## Saccharomyces cerevisiae Phospholipid-transporting ATPase accessory subunit CRF1 (YNR048W)

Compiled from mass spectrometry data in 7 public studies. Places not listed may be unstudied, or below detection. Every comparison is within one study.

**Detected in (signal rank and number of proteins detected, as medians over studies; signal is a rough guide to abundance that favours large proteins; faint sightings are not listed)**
cultured cells: rank 2200 of 3900 (5 studies, 1500 to 3300)

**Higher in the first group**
vps1 deletion vs wild type — vacuoles isolated from Saccharomyces cerevisiae cells — 3.8x (n=3)

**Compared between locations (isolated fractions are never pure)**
Elo3-isolated ER membranes vs whole cell lysate — Saccharomyces cerevisiae cells expressing Elo3 bait grown in SCD complete medium — 29x higher (n=3)
Rtn1-isolated ER membranes vs whole cell lysate — Saccharomyces cerevisiae cells expressing Rtn1 bait grown in SCD complete medium — 27x higher (n=3)